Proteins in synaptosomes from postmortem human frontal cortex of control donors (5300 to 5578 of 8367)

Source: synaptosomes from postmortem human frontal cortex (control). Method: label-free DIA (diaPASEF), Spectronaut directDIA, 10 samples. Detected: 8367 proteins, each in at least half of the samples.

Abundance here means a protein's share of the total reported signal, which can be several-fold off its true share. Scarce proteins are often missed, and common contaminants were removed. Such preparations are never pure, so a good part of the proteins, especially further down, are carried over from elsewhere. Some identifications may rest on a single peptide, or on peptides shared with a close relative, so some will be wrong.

• STAM2 — 9 ppm, known location: cytoplasm and early endosome membrane
• TRIM40 — 9 ppm, seen in 7 of 10
• LZTR1 — 9 ppm, known location: endomembrane system and recycling endosome
• SBF2 — 9 ppm, known location: cytoplasm and perinuclear region
• ACOT11 — 9 ppm, known location: mitochondrion and cytoplasm
• MVB12A — 9 ppm, known location: cytoplasm and nucleus
• UBAC1 — 9 ppm, known location: cytoplasm
• PM20D1 — 9 ppm, seen in 9 of 10, known location: secreted
• CES1 — 9 ppm, known location: endoplasmic reticulum and cytoplasm
• SLC33A1 — 9 ppm, known location: endoplasmic reticulum
• COIL — 9 ppm, seen in 9 of 10, known location: nucleus and cajal body
• BST1 — 9 ppm, seen in 8 of 10, known location: cell membrane
• EML6 — 8.9 ppm, known location: cytoplasm and cytoskeleton
• ITGB5 — 8.9 ppm, known location: cell membrane
• PPP1R18 — 8.9 ppm, known location: cytoplasm and cytoskeleton
• NUDT18 — 8.9 ppm
• NSG2 — 8.9 ppm, known location: membrane and Golgi
• PXK — 8.9 ppm, known location: cytoplasm and cell membrane
• YIPF6 — 8.9 ppm, known location: Golgi
• ST3GAL6 — 8.9 ppm, known location: Golgi
• PDCL — 8.9 ppm, known location: cell projection and cilium
• PIK3IP1 — 8.9 ppm, known location: cell membrane
• IGSF1 — 8.9 ppm, known location: membrane and secreted
• TPGS1 — 8.9 ppm, known location: cytoplasm and cytoskeleton
• BSDC1 — 8.9 ppm
• NSUN4 — 8.9 ppm, known location: mitochondrion
• USP19 — 8.9 ppm, known location: endoplasmic reticulum
• ARHGAP15 — 8.9 ppm, seen in 8 of 10, known location: cytoplasm and membrane
• MDGA2 — 8.9 ppm, known location: cell membrane
• RENBP — 8.9 ppm
• TSTD1 — 8.9 ppm, known location: cytoplasm and perinuclear region
• SHB — 8.9 ppm, known location: cytoplasm and cell membrane
• POLR2I — 8.9 ppm, known location: nucleus and nucleolus
• FGFR3 — 8.9 ppm, known location: cell membrane and cytoplasmic vesicle
• GTDC1 — 8.9 ppm, known location: cytoplasm and nucleus
• MIA3 — 8.9 ppm, known location: endoplasmic reticulum
• MLIP — 8.8 ppm, known location: nucleus and pml body
• GDPD5 — 8.8 ppm, known location: endomembrane system and cytoplasm
• NFXL1 — 8.8 ppm, known location: membrane
• DDR1 — 8.8 ppm, known location: cell membrane and secreted
• BHMT — 8.8 ppm, known location: cytoplasm and cytosol
• SERINC5 — 8.8 ppm, seen in 9 of 10, known location: cell membrane and cytoplasm
• SLC25A16 — 8.8 ppm, known location: mitochondrion
• GLDC — 8.8 ppm, known location: mitochondrion
• PLA2G4C — 8.8 ppm, known location: cell membrane and endoplasmic reticulum
• NOL3 — 8.8 ppm, known location: nucleus and nucleolus
• UNC119 — 8.8 ppm, known location: cytoplasm and cytoskeleton
• TMEM119 — 8.8 ppm, known location: cell membrane and cytoplasm
• TRIR — 8.8 ppm
• GC — 8.8 ppm, known location: secreted
• EFL1 — 8.8 ppm
• RBMS3 — 8.8 ppm, seen in 7 of 10, known location: cytoplasm
• FOXK1 — 8.8 ppm, known location: nucleus and cytoplasm
• ASAP3 — 8.8 ppm, known location: cytoplasm
• SYT13 — 8.8 ppm, known location: membrane
• SLAIN2 — 8.8 ppm, known location: cytoplasm and cytoskeleton
• PIK3CB — 8.8 ppm, known location: cytoplasm and nucleus
• PLCB4 — 8.8 ppm, known location: cell membrane
• NAV3 — 8.8 ppm, known location: nucleus
• PLEKHG5 — 8.8 ppm, known location: cytoplasm and perinuclear region
• WWC1 — 8.8 ppm, known location: cytoplasm and perinuclear region
• DAPK3 — 8.8 ppm, known location: nucleus and pml body
• C1GALT1C1 — 8.8 ppm, seen in 9 of 10, known location: membrane
• EHBP1 — 8.8 ppm, known location: cytoplasm and membrane
• MARCHF1 — 8.8 ppm, known location: Golgi and lysosome
• MBOAT2 — 8.8 ppm, known location: endoplasmic reticulum
• DENND6B — 8.8 ppm, known location: recycling endosome and cytoplasm
• ELP4 — 8.7 ppm, known location: cytoplasm and nucleus
• NUBP1 — 8.7 ppm, known location: cytoplasm and nucleus
• CREB1 — 8.7 ppm, seen in 9 of 10, known location: nucleus
• ARMCX2 — 8.7 ppm, known location: mitochondrion
• RCC1L — 8.7 ppm, known location: mitochondrion
• FBXL2 — 8.7 ppm, known location: membrane
• STARD13 — 8.7 ppm, known location: cytoplasm and membrane
• LST1 — 8.7 ppm, known location: membrane and Golgi
• ARHGAP22 — 8.7 ppm, known location: cytoplasm and nucleus
• ANP32E — 8.7 ppm, known location: cytoplasm and nucleus
• SMDT1 — 8.7 ppm, known location: mitochondrion
• TENM4 — 8.7 ppm, known location: cell membrane and cell projection
• FEZ1 — 8.7 ppm, known location: cytoplasm and cytoskeleton
• GDPGP1 — 8.7 ppm, known location: cytoplasm
• TSPYL4 — 8.7 ppm
• NF2 — 8.7 ppm, known location: cell projection and filopodium membrane
• UBXN10 — 8.7 ppm, known location: cell projection and cilium
• PEX10 — 8.7 ppm, known location: peroxisome
• FABP6 — 8.7 ppm, seen in 8 of 10, known location: cytoplasm and membrane
• PGAP4 — 8.7 ppm, known location: Golgi
• LYAR — 8.7 ppm, known location: nucleus and nucleolus
• FLNC — 8.7 ppm, known location: cytoplasm and membrane
• CLDN12 — 8.7 ppm, known location: cell junction and tight junction
• SLC46A1 — 8.7 ppm, known location: cell membrane and apical cell membrane
• GPR107 — 8.7 ppm, known location: cell membrane and Golgi
• FOXRED2 — 8.7 ppm, known location: endoplasmic reticulum
• C15orf40 — 8.7 ppm, seen in 9 of 10
• FAM185A — 8.7 ppm
• CNN1 — 8.6 ppm, seen in 9 of 10
• SLC67A1 — 8.6 ppm, seen in 9 of 10, known location: apical cell membrane
• KCNJ4 — 8.6 ppm, known location: cell membrane and postsynaptic cell membrane
• CFP — 8.6 ppm, known location: secreted
• RPS6KA1 — 8.6 ppm, known location: nucleus and cytoplasm
• SSH2 — 8.6 ppm, known location: cytoplasm and cytoskeleton
• CDS1 — 8.6 ppm, known location: endoplasmic reticulum
• ST8SIA3 — 8.6 ppm, known location: Golgi
• ABCB9 — 8.6 ppm, known location: lysosome
• MON1A — 8.6 ppm
• MTHFD2L — 8.6 ppm, known location: mitochondrion
• MEGF9 — 8.6 ppm, known location: membrane
• FBXO31 — 8.6 ppm, known location: cytoplasm and cytoskeleton
• BNIP2 — 8.6 ppm, seen in 7 of 10, known location: cytoplasm and perinuclear region
• POLDIP3 — 8.6 ppm, known location: nucleus and cytoplasm
• TXNIP — 8.6 ppm, known location: cytoplasm and nucleus
• SMG6 — 8.6 ppm, known location: nucleus and nucleolus
• COL1A2 — 8.6 ppm, known location: secreted and extracellular space
• SAFB — 8.6 ppm, known location: nucleus
• ZC3H7A — 8.6 ppm, known location: nucleus
• SNX7 — 8.6 ppm, known location: early endosome membrane
• DNLZ — 8.6 ppm, known location: mitochondrion
• TMEM87A — 8.6 ppm, known location: cell membrane and Golgi
• TTC13 — 8.6 ppm, seen in 9 of 10
• SHISA9 — 8.6 ppm, known location: cell projection and dendritic spine membrane
• IGF1R — 8.6 ppm, known location: cell membrane
• KRTCAP2 — 8.6 ppm, known location: endoplasmic reticulum
• GRAMD1B — 8.6 ppm, known location: endoplasmic reticulum and cell membrane
• ELMOD1 — 8.6 ppm
• NKRF — 8.6 ppm, seen in 8 of 10, known location: nucleus and nucleolus
• OVCA2 — 8.5 ppm
• TNS1 — 8.5 ppm, known location: cell surface and cell junction
• PRICKLE1 — 8.5 ppm, known location: nucleus and cytoplasm
• FAM184A — 8.5 ppm, known location: cytoplasm and p-body
• FLAD1 — 8.5 ppm, known location: mitochondrion and cytoplasm
• THOC3 — 8.5 ppm, known location: nucleus
• SULT1A1 — 8.5 ppm, known location: cytoplasm
• AMFR — 8.5 ppm, known location: endoplasmic reticulum
• SHISA6 — 8.5 ppm, known location: membrane and postsynaptic density
• RFTN2 — 8.5 ppm, known location: cell membrane
• RNF31 — 8.5 ppm, known location: cytoplasm
• PDZD2 — 8.5 ppm, known location: nucleus and cytoplasm
• RBBP4 — 8.5 ppm, known location: nucleus and chromosome
• CRP — 8.5 ppm, seen in 9 of 10, known location: secreted
• SYNE3 — 8.5 ppm, seen in 8 of 10, known location: nucleus and rough endoplasmic reticulum
• TCP11L1 — 8.5 ppm
• TOR1AIP2 — 8.5 ppm, known location: endoplasmic reticulum and nucleus
• GNB1L — 8.5 ppm, known location: cytoplasm and nucleus
• BTBD10 — 8.5 ppm, known location: nucleus and cytoplasm
• TIMM17A — 8.5 ppm, known location: mitochondrion
• MAN2A2 — 8.5 ppm, known location: Golgi
• PRPF40A — 8.5 ppm, known location: nucleus
• GALNS — 8.5 ppm, known location: lysosome
• GLYR1 — 8.5 ppm, known location: nucleus and chromosome
• MKLN1 — 8.5 ppm, known location: cytoplasm and cytosol
• RASGRP1 — 8.5 ppm, known location: cytoplasm and cytosol
• C3orf33 — 8.5 ppm, known location: membrane and secreted
• CUEDC1 — 8.5 ppm
• GALNT2 — 8.5 ppm, known location: Golgi and secreted
• HTR1A — 8.4 ppm, known location: cell membrane and cell projection
• GLUD2 — 8.4 ppm, known location: mitochondrion
• TCEAL2 — 8.4 ppm, known location: nucleus
• FBXO45 — 8.4 ppm, known location: secreted and postsynaptic cell membrane
• PLEKHM2 — 8.4 ppm, known location: cytoplasm and lysosome
• KCNN3 — 8.4 ppm, known location: cell membrane and cytoplasm
• PHF3 — 8.4 ppm
• PLRG1 — 8.4 ppm, known location: nucleus
• SLC16A3 — 8.4 ppm, known location: cell membrane and basolateral cell membrane
• SGCE — 8.4 ppm, known location: cell membrane and sarcolemma
• MAN1B1 — 8.4 ppm, known location: endoplasmic reticulum
• PHACTR2 — 8.4 ppm, known location: membrane
• RCAN2 — 8.4 ppm
• ZFYVE28 — 8.4 ppm, known location: cytoplasm and cytosol
• PECAM1 — 8.4 ppm, known location: cell membrane and membrane raft
• KIT — 8.3 ppm, known location: cell membrane and cytoplasm
• ASB1 — 8.3 ppm, known location: cytoplasm
• LTN1 — 8.3 ppm, known location: cytoplasm and cytosol
• EML3 — 8.3 ppm, known location: cytoplasm and cytoskeleton
• PCDHGC3 — 8.3 ppm, known location: cell membrane
• CYP51A1 — 8.3 ppm, known location: endoplasmic reticulum and microsome membrane
• EXOSC6 — 8.3 ppm, known location: cytoplasm and nucleus
• LONP2 — 8.3 ppm, known location: peroxisome
• CHD4 — 8.3 ppm, known location: nucleus and cytoplasm
• FMNL1 — 8.3 ppm, known location: cytoplasm and cell membrane
• SSBP2 — 8.3 ppm, known location: nucleus
• QTRT1 — 8.3 ppm, known location: cytoplasm and mitochondrion
• DERA — 8.3 ppm, known location: cytoplasm and cytoplasmic granule
• DEPTOR — 8.3 ppm, known location: lysosome
• JPT1 — 8.3 ppm, known location: nucleus and cytoplasm
• STRN4 — 8.3 ppm, known location: cytoplasm
• PIGU — 8.3 ppm, known location: endoplasmic reticulum
• BIRC2 — 8.3 ppm, known location: cytoplasm and nucleus
• TCOF1 — 8.3 ppm, known location: nucleus and nucleolus
• AFAP1L2 — 8.3 ppm, known location: cytoplasm
• ARMH3 — 8.3 ppm, known location: Golgi and cytoplasm
• DPAGT1 — 8.3 ppm, known location: endoplasmic reticulum
• ENTPD1 — 8.3 ppm, known location: membrane and caveola
• FAM131A — 8.3 ppm, seen in 7 of 10
• OGN — 8.3 ppm, seen in 7 of 10, known location: secreted and extracellular space
• ACTA1 — 8.3 ppm, seen in 9 of 10, known location: cytoplasm and cytoskeleton
• GTPBP3 — 8.3 ppm, known location: mitochondrion and cytoplasm
• ULK1 — 8.3 ppm, known location: cytoplasm and cytosol
• WDR6 — 8.3 ppm, known location: cytoplasm
• NLGN4X — 8.3 ppm, known location: cell membrane and postsynaptic density membrane
• FTO — 8.3 ppm, known location: nucleus and cytoplasm
• GIMAP1 — 8.3 ppm, known location: endoplasmic reticulum and Golgi
• CCDC186 — 8.3 ppm
• COMMD3 — 8.3 ppm, known location: cytoplasm and nucleus
• LGALS7 — 8.3 ppm, seen in 9 of 10, known location: cytoplasm and nucleus
• NKIRAS2 — 8.3 ppm, known location: cytoplasm
• CMIP — 8.3 ppm, known location: nucleus and cytoplasm
• CDKN1B — 8.2 ppm, known location: nucleus and cytoplasm
• RIPOR1 — 8.2 ppm, known location: cytoplasm and Golgi
• BCAT2 — 8.2 ppm, known location: mitochondrion
• COX18 — 8.2 ppm, known location: mitochondrion
• GDAP2 — 8.2 ppm
• ATPAF2 — 8.2 ppm, known location: mitochondrion
• TTC19 — 8.2 ppm, known location: mitochondrion
• BLOC1S6 — 8.2 ppm, seen in 8 of 10, known location: cytoplasm and membrane
• UBE2H — 8.2 ppm
• GFRA1 — 8.2 ppm, known location: cell membrane and Golgi
• LRBA — 8.2 ppm, known location: cell membrane and endoplasmic reticulum
• UQCC3 — 8.2 ppm, known location: mitochondrion
• TOP3B — 8.2 ppm
• CDR2L — 8.2 ppm
• SECISBP2L — 8.2 ppm
• PNOC — 8.2 ppm, seen in 8 of 10, known location: secreted
• CNNM4 — 8.2 ppm, known location: cell membrane
• SCAF4 — 8.2 ppm, known location: nucleus
• N4BP2L1 — 8.2 ppm
• SNRNP200 — 8.2 ppm, known location: nucleus
• EIF5A2 — 8.2 ppm, known location: cytoplasm and nucleus
• PEAK1 — 8.2 ppm, known location: cytoplasm and cytoskeleton
• BRINP2 — 8.2 ppm, known location: secreted
• RIT2 — 8.2 ppm, known location: nucleus and cell membrane
• MRI1 — 8.2 ppm, known location: nucleus and cytoplasm
• CFAP20 — 8.2 ppm, known location: nucleus and cytoplasm
• AP5M1 — 8.2 ppm, known location: cytoplasm and cytosol
• LRFN5 — 8.2 ppm, known location: membrane
• REL — 8.1 ppm, known location: nucleus
• SHC2 — 8.1 ppm
• COLEC12 — 8.1 ppm, known location: membrane
• SPRED1 — 8.1 ppm, known location: cell membrane and membrane
• RNMT — 8.1 ppm, known location: nucleus
• TMEM179B — 8.1 ppm, known location: membrane
• PHYHD1 — 8.1 ppm
• RBM17 — 8.1 ppm, known location: nucleus
• PODXL — 8.1 ppm, known location: apical cell membrane and cell projection
• UBR2 — 8.1 ppm, known location: nucleus and chromosome
• SLC66A2 — 8.1 ppm, known location: membrane
• TM9SF1 — 8.1 ppm, known location: lysosome and cytoplasmic vesicle
• SGPL1 — 8.1 ppm, known location: endoplasmic reticulum
• COA1 — 8.1 ppm, known location: mitochondrion
• ACAD11 — 8.1 ppm, known location: peroxisome and mitochondrion
• EXOSC2 — 8.1 ppm, known location: cytoplasm and nucleus
• GGT5 — 8.1 ppm, known location: membrane
• NRDC — 8.1 ppm, known location: mitochondrion and cell projection
• HIP1 — 8.1 ppm, known location: cytoplasm and nucleus
• UBP1 — 8.1 ppm, known location: nucleus
• RPA3 — 8.1 ppm, known location: nucleus
• PPP1R14C — 8.1 ppm, known location: cytoplasm and membrane
• PDE4A — 8.1 ppm, known location: cytoplasm and perinuclear region
• RHBDL3 — 8.1 ppm, known location: membrane
• QSOX1 — 8.1 ppm, known location: Golgi and secreted
• MPHOSPH8 — 8.1 ppm, seen in 9 of 10, known location: nucleus and chromosome
• SIDT1 — 8.1 ppm, known location: membrane
• CLDN10 — 8.1 ppm, known location: cell junction and tight junction
• ANKRD28 — 8.1 ppm, known location: nucleus and nucleoplasm
• LIFR — 8.1 ppm, known location: cell membrane and secreted
• SCAMP2 — 8 ppm, known location: Golgi and recycling endosome membrane
• PARVA — 8 ppm, known location: cell junction and focal adhesion
• ITCH — 8 ppm, known location: cell membrane and cytoplasm
• BICD1 — 8 ppm, known location: Golgi
• ACVR1 — 8 ppm, known location: membrane
• UXS1 — 8 ppm, seen in 9 of 10, known location: Golgi
• CNOT1 — 8 ppm, known location: cytoplasm and p-body
• CEP63 — 8 ppm, seen in 8 of 10, known location: cytoplasm and cytoskeleton
• RPIA — 8 ppm
• H2AX — 8 ppm, seen in 9 of 10, known location: nucleus and chromosome
• NWD2 — 8 ppm
• EEIG2 — 8 ppm
• CRACD — 8 ppm, known location: cytoplasm and cytosol
• CERT1 — 8 ppm, known location: cytoplasm and Golgi
• TMEM63C — 8 ppm, known location: endoplasmic reticulum and cell membrane